Rattus norvegicus Tmem30a, Cell cycle control protein 50A

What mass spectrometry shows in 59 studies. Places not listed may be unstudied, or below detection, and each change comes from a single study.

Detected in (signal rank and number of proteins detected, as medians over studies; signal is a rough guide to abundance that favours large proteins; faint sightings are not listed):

- glomerulus | rank 760 of 6200 (1 study)
- urine | rank 450 of 1900 (1 study)
- spinal cord | rank 940 of 5500 (4 studies, 530 to 3800)
- blood | rank 510 of 1400 (1 study)
- kidney tubules | rank 1200 of 5900 (1 study)
- medial prefrontal cortex | rank 1100 of 4500 (1 study)
- kidney | rank 1100 of 5100 (5 studies, 1100 to 2500)
- medial amygdala | rank 1100 of 4500 (1 study)
- brain | rank 930 of 3200 (7 studies, 480 to 2200)
- submandibular gland | rank 1100 of 4700 (1 study)
- hippocampus | rank 1300 of 4400 (9 studies, middle half 1100 to 1600)
- nucleus accumbens | rank 1500 of 5900 (2 studies, 400 to 2700)
- R28 cells | rank 1300 of 4200 (1 study)
- cerebral cortex | rank 1300 of 3900 (1 study)
- spleen | rank 1100 of 2600 (1 study)
- spermatocytes | rank 1500 of 4300 (1 study)
- neurointermediate lobe of pituitary | rank 2000 of 7400 (2 studies, 2000 to 2100)
- atrial cardiomyocytes | rank 1600 of 4400 (1 study)
- frontal cortex | rank 1900 of 5800 (2 studies, 1800 to 2000)
- testis | rank 1400 of 2900 (3 studies, 1300 to 3400)
- lateral septum | rank 1600 of 3800 (1 study)
- cultured neuronal cells | rank 2300 of 6300 (1 study)
- trigeminal ganglion | rank 2100 of 4800 (1 study)
- lung | rank 2200 of 5100 (3 studies, 830 to 5500)
- liver | rank 1800 of 3400 (7 studies, 890 to 2200)
- neocortex | rank 1800 of 3300 (1 study)
- heart | rank 2400 of 5500 (2 studies, 2000 to 2900)
- NR8383 cells | rank 2600 of 6000 (1 study)
- cardiomyocytes | rank 2100 of 4000 (1 study)
- bone marrow mesenchymal stromal cells | rank 2900 of 7300 (1 study)
- oligodendrocyte precursor cells | rank 2100 of 3400 (1 study)
- spermatids | rank 2500 of 4200 (1 study)
- INS-1E cells | rank 3900 of 10000 (1 study)
- cortical neurons | rank 2700 of 4700 (1 study)
- primitive heart tube | rank 4100 of 7100 (1 study)
- cerebellum molecular layer | rank 3600 of 5100 (1 study)
- heart primordium | rank 4800 of 7200 (1 study)

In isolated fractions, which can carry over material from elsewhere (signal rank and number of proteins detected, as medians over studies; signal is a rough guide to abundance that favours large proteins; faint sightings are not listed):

- brain, synaptic vesicles | rank 98 of 2300 (2 studies, 88 to 110)
- L6 myoblasts, membranes | rank 740 of 6200 (1 study)
- hippocampus, synaptoneurosomes | rank 850 of 3800 (1 study)
- frontal cortex, synaptosomes | rank 1400 of 6700 (1 study)
- liver, microsomes | rank 1600 of 5400 (1 study)
- INS-1E cells, nucleus | rank 2200 of 9300 (1 study)

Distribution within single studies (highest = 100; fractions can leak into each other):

- brain 100, liver 59, lung 49, kidney 42, down to heart 10
- angiotumoroids 100, tumor cell spheroids 49, microvascular fragment spheroids 36
- fractions of INS-1E cells: nucleus 100, membranes 49, whole 36, cytoplasm 3

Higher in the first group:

- angiotumoroid (tumor cells plus microvascular fragments) vs tumor cell spheroid, in angiotumoroids of primary rat breast tumor cells co-cultured with adipose-derived microvascular fragments in low-attachment culture vs spheroids of primary rat breast tumor cells grown in low-attachment culture: 2× (n=4)
- angiotumoroid (tumor cells plus microvascular fragments) vs microvascular fragment spheroid, in angiotumoroids of primary rat breast tumor cells co-cultured with adipose-derived microvascular fragments in low-attachment culture vs spheroids of rat adipose-derived microvascular fragments grown in low-attachment culture: 2.6× (n=4)

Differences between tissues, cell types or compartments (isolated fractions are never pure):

- synaptic vesicle fraction vs synaptosome fraction, in Rattus norvegicus brain: 14× higher (n=3)
- cytoplasm vs total lysate, in Rattus norvegicus INS-1E cells: 14× lower (n=3)
- nucleus vs total lysate, in Rattus norvegicus INS-1E cells: 2.6× higher (n=3)
- testis vs liver, both fresh frozen, in Rattus norvegicus: 2.1× lower (n=4)
- testis vs kidney, in Rattus norvegicus: 1.5× lower (n=4)